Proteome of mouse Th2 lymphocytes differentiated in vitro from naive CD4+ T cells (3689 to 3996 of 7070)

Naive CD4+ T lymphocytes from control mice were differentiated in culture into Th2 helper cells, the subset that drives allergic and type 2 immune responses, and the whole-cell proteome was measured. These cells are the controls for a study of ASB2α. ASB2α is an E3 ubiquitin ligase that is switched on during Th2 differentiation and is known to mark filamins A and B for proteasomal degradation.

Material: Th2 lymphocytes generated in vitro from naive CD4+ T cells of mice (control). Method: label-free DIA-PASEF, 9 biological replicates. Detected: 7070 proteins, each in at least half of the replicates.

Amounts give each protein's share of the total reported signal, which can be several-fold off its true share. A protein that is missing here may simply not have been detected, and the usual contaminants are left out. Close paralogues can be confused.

rank,gene name,accession,description,share (ppm)
3689,Ctbs,Q8R242,Di-N-acetylchitobiase,32
3690,Clybl,Q8R4N0,"Citramalyl-CoA lyase, mitochondrial",32
3691,Taf5,F8VPY2,TATA-box binding protein associated factor 5,32
3692,Taf4,A0A2I3BPN6,TATA-box binding protein associated factor 4,32
3693,Shc1,P98083,SHC-transforming protein 1,32
3694,Tnfrsf9,P20334,Tumor necrosis factor receptor superfamily member 9,32
3695,Pbk,Q9JJ78,Lymphokine-activated killer T-cell-originated protein kinase,32
3696,Trappc10,Q3TLI0,Trafficking protein particle complex subunit 10,32
3697,Dhcr7,A0A140LIT2,7-dehydrocholesterol reductase,32
3698,Timm29,Q8BGX2,Mitochondrial import inner membrane translocase subunit Tim29,32
3699,Eif4e3,Q9DBB5,Eukaryotic translation initiation factor 4E type 3,32
3700,Tut1,Q8R3F9,Speckle targeted PIP5K1A-regulated poly(A) polymerase,32
3701,Utp3,Q9JI13,Something about silencing protein 10,32
3702,Rabgef1,Q9JM13,Rab5 GDP/GTP exchange factor,32
3703,Vps53,E9PXG9,Vacuolar protein sorting-associated protein 53 homolog,32
3704,Gng2,P63213,Guanine nucleotide-binding protein G(I)/G(S)/G(O) subunit gamma-2,32
3705,Ttc9c,Q810A3,Tetratricopeptide repeat protein 9C,32
3706,Gemin6,Q9CX53,Gem-associated protein 6,32
3707,Ube4a,G3X9Y5,Ubiquitin conjugation factor E4,32
3708,Arhgap12,B2RUJ8,Rho GTPase-activating protein 12,32
3709,Slc25a51,Q5HZI9,Mitochondrial nicotinamide adenine dinucleotide transporter SLC25A51,32
3710,Fam76b,Q80XP8,Protein FAM76B,32
3711,Cdk7,Q03147,Cyclin-dependent kinase 7,32
3712,Fam32a,Q9CR80,Protein FAM32A,32
3713,Selenof,A0A0R4J0K1,Selenoprotein F,32
3714,Txlng,Q8BHN1,Gamma-taxilin,32
3715,Scyl1,A0A494BBD3,N-terminal kinase-like protein,32
3716,Trip10,Q8CJ53,Cdc42-interacting protein 4,32
3717,Glmp,H9H9R4,Glycosylated lysosomal membrane protein,32
3718,N4bp2,F8VQG7,NEDD4 binding protein 2,32
3719,Eif4e2,Q0P688,Eukaryotic translation initiation factor 4E type 2,32
3720,Tnrc6a,A0A0U1RQ65,Trinucleotide repeat-containing gene 6A protein,32
3721,Klc2,D3YXZ3,Kinesin light chain,32
3722,Shcbp1,Q9Z179,SHC SH2 domain-binding protein 1,32
3723,Cops8,Q8VBV7,COP9 signalosome complex subunit 8,32
3724,Abcg2,A0A0R4J0B6,Broad substrate specificity ATP-binding cassette transporter ABCG2,32
3725,Ppfia2,B8QI34,Ppfia1 protein,32
3726,Mrpl49,Q9CQ40,Large ribosomal subunit protein mL49,32
3727,Paxx,Q8K0Y7,Protein PAXX,32
3728,Khdc4,Q3TCX3,KH homology domain-containing protein 4,32
3729,Mcu,Q3UMR5,"Calcium uniporter protein, mitochondrial",32
3730,Mkln1,O89050,Muskelin,31
3731,Dad1,P61804,Dolichyl-diphosphooligosaccharide--protein glycosyltransferase subunit DAD1,31
3732,Clcn3,A0A6Q6Q7B9,H(+)/Cl(-) exchange transporter 3,31
3733,Abcb6,Q9DC29,ATP-binding cassette sub-family B member 6,31
3734,Entpd1,P55772,Ectonucleoside triphosphate diphosphohydrolase 1,31
3735,Fgfr1op2,Q9CRA9,FGFR1 oncogene partner 2 homolog,31
3736,Pikfyve,D3Z5N5,1-phosphatidylinositol 3-phosphate 5-kinase,31
3737,Hagh,A0A0R4J052,"Hydroxyacylglutathione hydrolase, mitochondrial",31
3738,Kat8,Q9D1P2,Histone acetyltransferase KAT8,31
3739,Rab43,Q8CG50,Ras-related protein Rab-43,31
3740,Csnk1e,Q9JMK2,Casein kinase I isoform epsilon,31
3741,Ambra1,A2AH22,Activating molecule in BECN1-regulated autophagy protein 1,31
3742,Cog7,A0A0R4J0Q9,Conserved oligomeric Golgi complex subunit 7,31
3743,Stxbp3,Q60770,Syntaxin-binding protein 3,31
3744,Chmp3,Q9CQ10,Charged multivesicular body protein 3,31
3745,Tmem30a,D3YVV1,Cell cycle control protein 50A,31
3746,Arfgef3,Q3UGY8,Brefeldin A-inhibited guanine nucleotide-exchange protein 3,31
3747,Skap1,Q3UUV5,Src kinase-associated phosphoprotein 1,31
3748,Senp7,E9Q1L5,Sentrin-specific protease 7,31
3749,Mrpl38,Q8K2M0,Large ribosomal subunit protein mL38,31
3750,Tamm41,G5E881,"Phosphatidate cytidylyltransferase, mitochondrial",31
3751,Pkn2,G3UXH4,Serine/threonine-protein kinase N2,31
3752,Mrps2,Q924T2,Small ribosomal subunit protein uS2m,31
3753,Prrc1,Q3UPH1,Protein PRRC1,31
3754,Cdk2ap1,F2Z4B3,Cyclin-dependent kinase 2-associated protein 1,31
3755,Cops7a,D3Z440,COP9 signalosome complex subunit 7a,31
3756,Ikbke,Q9R0T8,Inhibitor of nuclear factor kappa-B kinase subunit epsilon,31
3757,Cfap20,Q8BTU1,Cilia- and flagella-associated protein 20,31
3758,Pggt1b,Q8BUY9,Geranylgeranyl transferase type-1 subunit beta,31
3759,Map4k2,Q61161,Mitogen-activated protein kinase kinase kinase kinase 2,31
3760,Timm17b,Q9Z0V7,Mitochondrial import inner membrane translocase subunit Tim17-B,31
3761,Elf2,A0A0B4J1G5,ETS-related transcription factor Elf-2,31
3762,Cks2,P56390,Cyclin-dependent kinases regulatory subunit 2,31
3763,Drosha,Q5HZJ0,Ribonuclease 3,31
3764,Pdlim5,Q8CI51,PDZ and LIM domain protein 5,31
3765,Orc4,O88708,Origin recognition complex subunit 4,31
3766,Ptgfrn,Q9WV91,Prostaglandin F2 receptor negative regulator,31
3767,Ints12,Q9D168,Integrator complex subunit 12,31
3768,Cep152,A2AUM9,Centrosomal protein of 152 kDa,31
3769,Ndufaf4,Q9D1H6,NADH dehydrogenase [ubiquinone] 1 alpha subcomplex assembly factor 4,31
3770,Snupn,Q80W37,Snurportin-1,31
3771,Tmc8,B0QZP7,Transmembrane channel-like protein 8,31
3772,Rnf123,Q05CH9,E3 ubiquitin-protein ligase RNF123,31
3773,Clip2,Q9Z0H8,CAP-Gly domain-containing linker protein 2,31
3774,Trappc1,B1ASW5,Trafficking protein particle complex subunit 1,31
3775,Cryz,P47199,Quinone oxidoreductase,31
3776,Amfr,Q9R049,E3 ubiquitin-protein ligase AMFR,31
3777,Polr3b,P59470,DNA-directed RNA polymerase III subunit RPC2,31
3778,Gabpa,Q00422,GA-binding protein alpha chain,31
3779,Fbxo6,Q9QZN4,F-box only protein 6,31
3780,Poglut1,Q8BYB9,Protein O-glucosyltransferase 1,31
3781,Slc33a1,Q99J27,Acetyl-coenzyme A transporter 1,31
3782,Nemp1,E9Q6Z3,Nuclear envelope integral membrane protein 1,31
3783,Pik3r2,O08908,Phosphatidylinositol 3-kinase regulatory subunit beta,30
3784,Selenot,P62342,Thioredoxin reductase-like selenoprotein T,30
3785,Jpt1,P97825,Jupiter microtubule associated homolog 1,30
3786,Mcat,Q8R3F5,"Malonyl-CoA-acyl carrier protein transacylase, mitochondrial",30
3787,Fundc2,Q9D6K8,FUN14 domain-containing protein 2,30
3788,Tmem41b,Q8K1A5,Transmembrane protein 41B,30
3789,Cyp20a1,Q8BKE6,Cytochrome P450 20A1,30
3790,Lsg1,Q3UM18,Large subunit GTPase 1 homolog,30
3791,Sypl,D6RFU9,Synaptophysin-like protein,30
3792,Bcr,Q6PAJ1,Breakpoint cluster region protein,30
3793,Rai1,Q61818,Retinoic acid-induced protein 1,30
3794,Galnt2,Q6PB93,Polypeptide N-acetylgalactosaminyltransferase 2,30
3795,Cirbp,P60824,Cold-inducible RNA-binding protein,30
3796,Creb1,Q01147,Cyclic AMP-responsive element-binding protein 1,30
3797,Tjp2,A0A3B2WBH9,Tight junction protein ZO-2,30
3798,Slc12a6,Q3V0N8,Solute carrier family 12 member 4,30
3799,Tnfaip8,D3YWJ5,Tumor necrosis factor alpha-induced protein 8,30
3800,Agk,Q9ESW4,"Acylglycerol kinase, mitochondrial",30
3801,Krit1,Q6S5J6,Krev interaction trapped protein 1,30
3802,Tarbp1,E9Q368,tRNA (guanosine(18)-2'-O)-methyltransferase TARBP1,30
3803,Stambp,Q9CQ26,STAM-binding protein,30
3804,Serpinb9,O08797,Leukocyte elastase inhibitor,30
3805,Ccna2,P51943,Cyclin-A2,30
3806,Ddx31,Q6NZQ2,ATP-dependent DNA helicase DDX31,30
3807,Clp1,Q99LI9,Polyribonucleotide 5'-hydroxyl-kinase Clp1,30
3808,Mllt3,A2AM29,Protein AF-9,30
3809,Ecd,Q9CS74,Protein ecdysoneless homolog,30
3810,Stn1,Q3UXU8,CST complex subunit STN1,30
3811,Mapk12,O08911,Mitogen-activated protein kinase 12,30
3812,Padi2,Q08642,Protein-arginine deiminase type-2,30
3813,Mrps11,Q3U8Y1,"28S ribosomal protein S11, mitochondrial",30
3814,Washc1,Q8VDD8,WASH complex subunit 1,30
3815,Cwf19l2,Q8BG79,CWF19-like protein 2,30
3816,Ralgapa2,A0A0A0MQD7,Ral GTPase-activating protein subunit alpha-2,30
3817,Rnf14,Q9JI90,E3 ubiquitin-protein ligase RNF14,30
3818,Psap,E9PZ00,Prosaposin,30
3819,Baiap2,Q8BKX1,BAR/IMD domain-containing adapter protein 2,30
3820,Brpf1,A0A0N4SUT9,Peregrin,30
3821,Cdkn2c,Q60772,Cyclin-dependent kinase 4 inhibitor C,30
3822,Aff4,Q9ESC8,AF4/FMR2 family member 4,30
3823,Gzmf,P08883,Granzyme F,30
3824,Adnp2,Q8CHC8,Activity-dependent neuroprotector homeobox protein 2,30
3825,Tpd52,E9PUA7,Tumor protein D52,30
3826,Haus1,A0A494BB26,HAUS augmin-like complex subunit 1,30
3827,Terf2ip,Q91VL8,Telomeric repeat-binding factor 2-interacting protein 1,30
3828,Kdm5b,Q80Y84,Lysine-specific demethylase 5B,30
3829,Rpp38,A2AJG0,Ribonuclease P protein subunit p38,30
3830,Cep192,E9Q4Y4,Centrosomal protein 192,30
3831,Ublcp1,Q8BGR9,Ubiquitin-like domain-containing CTD phosphatase 1,30
3832,Znf511,Q6P0X2,Zinc finger protein 511,30
3833,Sirt6,P59941,NAD-dependent protein deacylase sirtuin-6,30
3834,Arsb,A0A0R4J138,Arylsulfatase B,30
3835,Uqcc2,D3Z4C9,Ubiquinol-cytochrome-c reductase complex assembly factor 2,30
3836,Slmap,D3Z7V3,Sarcolemmal membrane-associated protein,30
3837,Cog2,Q921L5,Conserved oligomeric Golgi complex subunit 2,30
3838,Cenpf,E9Q3P4,Centromere protein F,30
3839,Nudt3,I1E4X7,Diphosphoinositol polyphosphate phosphohydrolase 1,30
3840,Abr,A0A571BG95,Active breakpoint cluster region-related protein,30
3841,Arid4a,F8VPQ2,AT-rich interactive domain-containing protein 4A,30
3842,Ankrd13a,F7B209,Ankyrin repeat domain-containing protein 13A,30
3843,Uimc1,A0A0R4J073,BRCA1-A complex subunit RAP80,30
3844,Pdk1,Q8BFP9,"[Pyruvate dehydrogenase (acetyl-transferring)] kinase isozyme 1, mitochondrial",29
3845,Dars2,Q8BIP0,"Aspartate--tRNA ligase, mitochondrial",29
3846,Rmnd5b,Q91YQ7,E3 ubiquitin-protein transferase RMND5B,29
3847,Prpf18,Q8BM39,Pre-mRNA-splicing factor 18,29
3848,Mapk8,A6P3E4,Mitogen-activated protein kinase 9,29
3849,Epg5,Q80TA9,Ectopic P granules protein 5 homolog,29
3850,Vps52,Q8C754,Vacuolar protein sorting-associated protein 52 homolog,29
3851,Irgm1,Q60766,Immunity-related GTPase family M protein 1,29
3852,LRWD1,Q8BUI3,Leucine-rich repeat and WD repeat-containing protein 1,29
3853,Sco2,Q8VCL2,"Protein SCO2 homolog, mitochondrial",29
3854,Rbl2,A0A1B0GRM0,Retinoblastoma-like protein 2,29
3855,Mrpl51,Q9CPY1,Large ribosomal subunit protein mL51,29
3856,Ghitm,Q91VC9,Growth hormone-inducible transmembrane protein,29
3857,Mrps18b,Q99N84,Small ribosomal subunit protein mS40,29
3858,Tnfrsf4,B1ASL3,Tumor necrosis factor receptor superfamily member 4,29
3859,R3hdm1,E9Q9Q2,R3H domain containing 1,29
3860,Tnks1bp1,P58871,182 kDa tankyrase-1-binding protein,29
3861,Snap47,Q8R570,Synaptosomal-associated protein 47,29
3862,Ivns1abp,Q920Q8,Influenza virus NS1A-binding protein homolog,29
3863,Tmem9b,D3Z6W5,Transmembrane protein 9B,29
3864,Ppfia3,P60469,Liprin-alpha-3,29
3865,Klc4,Q9DBS5,Kinesin light chain 4,29
3866,Osbpl8,A0A0R4J150,Oxysterol-binding protein-related protein 8,29
3867,Rabepk,B0R0S4,Rab9 effector protein with kelch motifs,29
3868,Ripk2,P58801,Receptor-interacting serine/threonine-protein kinase 2,29
3869,1700037H04Rik,F8WIU1,RIKEN cDNA 1700037H04 gene,29
3870,Serpinb1a,Q9D154,Leukocyte elastase inhibitor A,29
3871,Zfp512b,B7ZCR6,Zinc finger protein 512B,29
3872,Coq5,Q9CXI0,"2-methoxy-6-polyprenyl-1,4-benzoquinol methylase, mitochondrial",29
3873,Ptpra,Q91V35,Receptor-type tyrosine-protein phosphatase alpha,29
3874,Skap2,Q3UND0,Src kinase-associated phosphoprotein 2,29
3875,Syap1,Q9D5V6,Synapse-associated protein 1,29
3876,F8a1,Q00558,40-kDa huntingtin-associated protein,29
3877,Bicra,F8VPZ9,BRD4-interacting chromatin-remodeling complex-associated protein,29
3878,Uvrag,Q8K245,UV radiation resistance-associated protein,29
3879,Cdc27,A2A6Q5,Cell division cycle protein 27 homolog,29
3880,Ap1s1,P61967,AP-1 complex subunit sigma-1A,29
3881,Slc7a1,Q09143,High affinity cationic amino acid transporter 1,29
3882,Hdhd2,Q3UGR5,Haloacid dehalogenase-like hydrolase domain-containing protein 2,29
3883,Ppa2,D3Z636,"Inorganic pyrophosphatase 2, mitochondrial",29
3884,Becn1,O88597,Beclin-1,29
3885,Il12rb1,Q60837,Interleukin-12 receptor subunit beta-1,29
3886,Ogfod3,Q9D136,2-oxoglutarate and iron-dependent oxygenase domain-containing protein 3,29
3887,Prmt3,Q922H1,Protein arginine N-methyltransferase 3,28
3888,Wdr73,Q9CWR1,Integrator complex assembly factor WDR73,28
3889,Plod2,E9Q718,"Procollagen-lysine,2-oxoglutarate 5-dioxygenase 2",28
3890,Mrpl44,Q9CY73,Large ribosomal subunit protein mL44,28
3891,Snx17,Q8BVL3,Sorting nexin-17,28
3892,Bphl,Q8R164,Serine hydrolase BPHL,28
3893,Orc5,Q9WUV0,Origin recognition complex subunit 5,28
3894,Spg7,D3YZN4,Paraplegin,28
3895,Heatr6,Q6P1G0,HEAT repeat-containing protein 6,28
3896,Gde1,Q9JL56,Glycerophosphodiester phosphodiesterase 1,28
3897,Eif2ak4,A2AUM0,eIF-2-alpha kinase GCN2,28
3898,Tgfbr1,E9Q418,TGF-beta receptor type-1,28
3899,Sdcbp,O08992,Syntenin-1,28
3900,Zmiz2,Q8CIE2,Zinc finger MIZ domain-containing protein 2,28
3901,Rad54l,P70270,DNA repair and recombination protein RAD54-like,28
3902,Wdr90,H7BX49,WD repeat-containing protein 90,28
3903,Arhgap27,A2AB59,Rho GTPase-activating protein 27,28
3904,Slc25a16,D3YVC9,Solute carrier family 25 member 16,28
3905,Rab9a,Q9R0M6,Ras-related protein Rab-9A,28
3906,Alcam,E9Q3Q6,CD166 antigen,28
3907,Rrp36,A0A3B2WB30,Ribosomal RNA processing protein 36 homolog,28
3908,Lnpk,Q7TQ95,Endoplasmic reticulum junction formation protein lunapark,28
3909,Foxj2,A0A0N4SWA4,Forkhead box protein J3,28
3910,Lsr,Q99KG5,Lipolysis-stimulated lipoprotein receptor,28
3911,Ntpcr,Q9CQA9,Cancer-related nucleoside-triphosphatase homolog,28
3912,Ctnna1,P26231,Catenin alpha-1,28
3913,Ccnl2,Q9JJA7,Cyclin-L2,28
3914,Wdr45,Q91VM3,WD repeat domain phosphoinositide-interacting protein 4,28
3915,Psmb5,O55234,Proteasome subunit beta type-5,28
3916,Ttpal,Q9D3D0,Alpha-tocopherol transfer protein-like,28
3917,Eurl,Q9D7G4,Protein EURL homolog,28
3918,Dok1,P97465,Docking protein 1,28
3919,Chid1,A0A0R4J242,Chitinase domain-containing protein 1,28
3920,Appl2,Q8K3G9,DCC-interacting protein 13-beta,28
3921,Itfg2,A0A0N4SW06,KICSTOR complex protein ITFG2,28
3922,Aldh7a1,Q9DBF1,Alpha-aminoadipic semialdehyde dehydrogenase,28
3923,Hs1bp3,Q3TC93,HCLS1-binding protein 3,28
3924,Cytip,Q91VY6,Cytohesin-interacting protein,28
3925,Nsrp1,Q5NCR9,Nuclear speckle splicing regulatory protein 1,28
3926,Timm23,A0A2I3BS49,Mitochondrial import inner membrane translocase subunit Tim23,28
3927,Dhx57,Q6P5D3,Putative ATP-dependent RNA helicase DHX57,28
3928,Rnasel,Q05921,2-5A-dependent ribonuclease,28
3929,Trmt11,E9QKG3,tRNA (guanine(10)-N2)-methyltransferase homolog,28
3930,Mtch1,Q791T5,Mitochondrial carrier homolog 1,28
3931,Nsun5,Q8K4F6,28S rRNA (cytosine-C(5))-methyltransferase,28
3932,Gm20498,E9PVN6,"Cytochrome c oxidase assembly protein COX16 homolog, mitochondrial",28
3933,Marchf5,Q3KNM2,E3 ubiquitin-protein ligase MARCHF5,28
3934,Rras2,P62071,Ras-related protein R-Ras2,28
3935,Atp6v0a2,P15920,V-type proton ATPase 116 kDa subunit a 2,28
3936,Hacl1,D3YZ54,2-hydroxyacyl-CoA lyase 1,28
3937,Camkk2,Q8C078,Calcium/calmodulin-dependent protein kinase kinase 2,28
3938,Rad54l2,E9QKL0,Helicase ARIP4,28
3939,Scfd2,Q8BTY8,Sec1 family domain-containing protein 2,28
3940,Limk2,O54785,LIM domain kinase 2,28
3941,Prmt9,F8WIU7,Protein arginine N-methyltransferase 9,28
3942,Golga7,Q91W53,Golgin subfamily A member 7,28
3943,Ttc5,Q99LG4,Tetratricopeptide repeat protein 5,28
3944,Wdr89,Q9D0R9,WD repeat-containing protein 89,28
3945,Taco1,Q8K0Z7,Translational activator of cytochrome c oxidase 1,28
3946,St8sia4,Q64692,"CMP-N-acetylneuraminate-poly-alpha-2,8-sialyltransferase",28
3947,Ptpre,A0A1B0GRH2,Receptor-type tyrosine-protein phosphatase epsilon,28
3948,Ptgr2,Q3TXN1,Prostaglandin reductase 2,28
3949,Cpsf4,B2LVG5,Cleavage and polyadenylation specificity factor subunit 4,28
3950,Ets1,E9PWI8,Protein C-ets-1,27
3951,Znf281,Q99LI5,Zinc finger protein 281,27
3952,Mis18bp1,Q80WQ8,Mis18-binding protein 1,27
3953,Sit1,Q8C503,Signaling threshold-regulating transmembrane adapter 1,27
3954,Eif1ad,Q3THJ3,Probable RNA-binding protein EIF1AD,27
3955,Crlf2,A0A0G2JGP1,Cytokine receptor-like factor 2,27
3956,Erlec1,Q8VEH8,Endoplasmic reticulum lectin 1,27
3957,Ccnb2,P30276,G2/mitotic-specific cyclin-B2,27
3958,Arrb1,J3QNU6,Beta-arrestin-1,27
3959,Csprs,Q99388,Component of Sp100-rs,27
3960,Mrtfb,G3X8R8,Myocardin-related transcription factor B,27
3961,Dhrs13,Q5SS80,Dehydrogenase/reductase SDR family member 13,27
3962,Gpatch4,Q3TFK5,G patch domain-containing protein 4,27
3963,Dhps,Q3TXU5,Deoxyhypusine synthase,27
3964,Asap1,E9QMI7,"Arf-GAP with SH3 domain, ANK repeat and PH domain-containing protein 1",27
3965,Plekha5,A0A0N4SWD7,"Pleckstrin homology domain containing, family A member 5",27
3966,Pofut2,Q8VHI3,GDP-fucose protein O-fucosyltransferase 2,27
3967,Actr5,A0A0A0MQ89,Actin-related protein 5,27
3968,Pex6,Q99LC9,Peroxisomal ATPase PEX6,27
3969,Gmeb2,P58929,Glucocorticoid modulatory element-binding protein 2,27
3970,Kdm4b,Q91VY5,Lysine-specific demethylase 4B,27
3971,Ptcd2,Q8R3K3,"Pentatricopeptide repeat-containing protein 2, mitochondrial",27
3972,Mrps23,Q8VE22,Small ribosomal subunit protein mS23,27
3973,Ccs,A0A494BAJ5,Copper chaperone for superoxide dismutase,27
3974,Ppox,P51175,Protoporphyrinogen oxidase,27
3975,Q8K039,Q8K039,Uncharacterized protein KIAA1143 homolog,27
3976,Mrps12,E9PUY1,"28S ribosomal protein S12, mitochondrial",27
3977,Otud6b,Q8K2H2,Deubiquitinase OTUD6B,27
3978,Syf2,Q9D198,Pre-mRNA-splicing factor SYF2,27
3979,Exosc8,Q9D753,Exosome complex component RRP43,27
3980,Lin7c,O88952,Protein lin-7 homolog C,27
3981,Ldlrap1,Q8C142,Low density lipoprotein receptor adapter protein 1,27
3982,Rasa2,P58069,Ras GTPase-activating protein 2,27
3983,Chek1,O35280,Serine/threonine-protein kinase Chk1,27
3984,Wdr4,Q9EP82,tRNA (guanine-N(7)-)-methyltransferase non-catalytic subunit WDR4,27
3985,Morf4l1,A0A087WQB0,Mortality factor 4-like protein 1,27
3986,Siae,A0A1L1SU77,Sialate O-acetylesterase,27
3987,Prune1,Q8BIW1,Exopolyphosphatase PRUNE1,27
3988,Psmg3,Q9CZH3,Proteasome assembly chaperone 3,27
3989,Ttc39b,Q8BYY4,Tetratricopeptide repeat protein 39B,27
3990,Trim14,Q8BVW3,Tripartite motif-containing protein 14,27
3991,Scd2,A0A494BAV5,Stearoyl-CoA desaturase 2,27
3992,Gid8,Q9D7M1,Glucose-induced degradation protein 8 homolog,27
3993,Tep1,P97499,Telomerase protein component 1,27
3994,Emc3,Q99KI3,ER membrane protein complex subunit 3,27
3995,Snx18,Q8C788,Sorting nexin-18,27
3996,Spryd4,Q91WK1,SPRY domain-containing protein 4,27